**Gallus gallus SMS (PABS domain-containing protein)**

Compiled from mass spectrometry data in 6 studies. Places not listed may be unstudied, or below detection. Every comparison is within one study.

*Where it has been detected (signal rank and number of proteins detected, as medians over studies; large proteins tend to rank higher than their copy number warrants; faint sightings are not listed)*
midbrain  rank 1700 of 5800 (1 study)
DT40 cells  rank 2000 of 5100 (2 studies, 1300 to 2800)
brain  rank 2300 of 6300 (1 study)
liver  rank 3400 of 5300 (1 study)

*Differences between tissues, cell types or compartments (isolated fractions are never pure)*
migrasomes (collagen) vs cell body [Gallus gallus embryo cells]: 1.6× lower (n=3)
migrasomes (trypsin) vs cell body [Gallus gallus embryo cells]: 1.8× lower (n=2)